== col4a2 – Collagen, type IV, alpha 2, Danio rerio ==

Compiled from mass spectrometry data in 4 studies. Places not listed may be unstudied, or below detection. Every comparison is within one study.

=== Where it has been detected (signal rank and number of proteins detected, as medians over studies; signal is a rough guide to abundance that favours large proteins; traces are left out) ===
* gastrointestinal tract | rank 210 of 1700 (1 study)
* larval trunk | rank 2700 of 6800 (1 study)
* embryo | rank 3600 of 7700 (1 study)

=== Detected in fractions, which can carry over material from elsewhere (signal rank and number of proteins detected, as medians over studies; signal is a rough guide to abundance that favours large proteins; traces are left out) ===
* heart ventricle, decellularized extracellular matrix | rank 75 of 360 (1 study)
* heart ventricle, half-decellularized extracellular matrix | rank 89 of 370 (1 study)

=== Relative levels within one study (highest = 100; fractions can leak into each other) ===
* fractions of heart ventricle: decellularized extracellular matrix 100, half-decellularized extracellular matrix 59

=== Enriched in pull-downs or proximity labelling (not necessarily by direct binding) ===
* ventricles of adult zebrafish hearts; fully decellularized vs native whole ventricles: quantified only in fully decellularized (n=3)
* ventricles of adult zebrafish hearts; half-decellularized vs native whole ventricles: quantified only in half decellularized (n=3)